Bacillus subtilis Uncharacterized peptidase YuxL (yuxL) [P39839]

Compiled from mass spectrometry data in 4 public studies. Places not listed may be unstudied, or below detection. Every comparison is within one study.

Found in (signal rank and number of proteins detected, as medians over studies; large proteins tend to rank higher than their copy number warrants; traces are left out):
spores — no. 540 of 1300 (1 study)
pellicle biofilm — no. 950 of 2500 (1 study)

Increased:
3% ethanol (60 min) vs untreated — Bacillus subtilis PY79 wild-type cells — 14x (n=3)
3% ethanol (60 min) vs untreated, in stressosome deletion strain — Bacillus subtilis PY79 cells with clean deletion of rsbRA-rsbS and all other stressosome components — 4.5x (n=3)
3% ethanol (60 min) vs untreated, in rsbRA/rsbS stop-codon strain — Bacillus subtilis PY79 cells with stop codons in rsbRA and rsbS and deletion of other stressosome components — 7.2x (n=3)
20 h vs 8 h of biofilm growth — pellicle biofilm of Bacillus subtilis NCIB 3610 — 1.8x (n=3)
32 h vs 8 h of biofilm growth — pellicle biofilm of Bacillus subtilis NCIB 3610 — 1.8x (n=3)

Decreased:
subtilin-induced IsaA production (2 h) vs non-induced — cytosolic fraction of Bacillus subtilis 168 carrying pRAG3::isaA grown in LB medium — quantified only in non-induced (n=3)